# Rgn Regucalcin, Rattus norvegicus

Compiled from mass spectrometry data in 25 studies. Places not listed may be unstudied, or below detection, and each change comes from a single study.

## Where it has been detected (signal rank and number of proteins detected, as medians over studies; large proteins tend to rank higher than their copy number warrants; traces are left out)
* primary hepatocytes [rank 24 of 2200 (1 study)]
* liver [rank 38 of 3000 (14 studies, middle half 26 to 56)]
* kidney [rank 170 of 4000 (6 studies, 59 to 610)]
* urine [rank 130 of 1900 (1 study)]
* kidney tubules [rank 620 of 5900 (1 study)]
* liver microtissues [rank 380 of 880 (1 study)]
* glomerulus [rank 1700 of 6200 (1 study)]
* brain [rank 1700 of 3200 (2 studies, 1000 to 2300)]
* heart [rank 2800 of 6500 (2 studies, 2200 to 3400)]
* right ventricle [rank 3500 of 5300 (1 study)]
* spinal cord [rank 4700 of 7100 (1 study)]

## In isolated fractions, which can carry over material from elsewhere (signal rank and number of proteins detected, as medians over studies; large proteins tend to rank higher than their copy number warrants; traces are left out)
* primary hepatocytes, culture medium [rank 17 of 720 (1 study)]
* juxtamedullary renal cortex, depleted of abundant proteins [rank 72 of 1500 (1 study)]
* liver, microsomes [rank 180 of 5400 (1 study)]
* outer renal cortex, depleted of abundant proteins [rank 160 of 1500 (1 study)]

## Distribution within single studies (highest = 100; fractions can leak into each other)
* liver 100, kidney 18, brain 3, skeletal muscle 1, down to testis 1
* kidney 100, skeletal muscle 1, testis 1, lung 1

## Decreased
* angiotumoroids of primary rat breast tumor cells co-cultured with adipose-derived microvascular fragments in low-attachment culture vs spheroids of primary rat breast tumor cells grown in low-attachment culture | angiotumoroid (tumor cells plus microvascular fragments) vs tumor cell spheroid | 3.2x (n=4)
* liver of rats | ZSF1 obese HFpEF vs WKY control | 1.7x (n=5)

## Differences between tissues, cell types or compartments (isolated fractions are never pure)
* Rattus norvegicus | brain vs liver | quantified only in liver (n=3)
* Rattus norvegicus | kidney vs lung | 71x higher (n=8, technical repeats)
* Rattus norvegicus | kidney vs liver | 15x lower (n=3)
* Rattus norvegicus | tubules vs glomeruli, after ex vivo perifusion | 6x higher (n=3)
* Rattus norvegicus | liver vs brain | 30x higher (n=8, technical repeats)
* Rattus norvegicus | lung vs kidney | 170x lower (n=4)
* Rattus norvegicus | skeletal muscle vs heart | 5.5x higher (n=8, technical repeats)
* Rattus norvegicus | leg muscle vs kidney | 83x lower (n=4)
* Rattus norvegicus | testis vs liver, both fresh frozen | 250x lower (n=4)
* Rattus norvegicus | testis vs kidney | 130x lower (n=4)
* Rattus norvegicus | testis vs liver | 140x lower (n=3)